Caenorhabditis elegans CELE_Y41C4A.9 Digestive organ expansion factor homolog

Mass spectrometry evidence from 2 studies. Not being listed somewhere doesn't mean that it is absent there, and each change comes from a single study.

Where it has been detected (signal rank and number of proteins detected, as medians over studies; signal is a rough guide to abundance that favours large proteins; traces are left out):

gonad; rank 900 of 2500 (1 study)

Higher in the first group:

whole adult Caenorhabditis elegans worms fed E. coli HT115 | ncl-1 RNAi vs control RNAi at adult day 2 | 1.7× (n=5)
whole adult Caenorhabditis elegans worms fed E. coli HT115 | ncl-1 RNAi vs control RNAi at adult day 12 | 2.1× (n=5)